Title: trim107, E3 ubiquitin-protein ligase TRIM21, Danio rerio

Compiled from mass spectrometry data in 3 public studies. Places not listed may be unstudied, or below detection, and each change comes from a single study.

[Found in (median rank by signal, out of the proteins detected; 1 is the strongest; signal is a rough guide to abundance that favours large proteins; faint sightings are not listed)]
  sperm: #1500 of 4700 (1 study)
  PAC2 cells: #3300 of 6400 (1 study)
  atrium: #3400 of 5300 (1 study)

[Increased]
  day 14 (stationary phase) vs day 8 (exponential phase) — zebrafish PAC2 embryonic cell line cultured cells — 1.9x (n=4)
  day 28 (late stationary phase) vs day 4 (early exponential phase) — zebrafish PAC2 embryonic cell line cultured cells — 1.6x (n=3)
  day 18 (early stationary phase) vs day 7 (mid-exponential phase) — zebrafish PAC2 embryonic cell line cultured cells — 1.6x (n=3)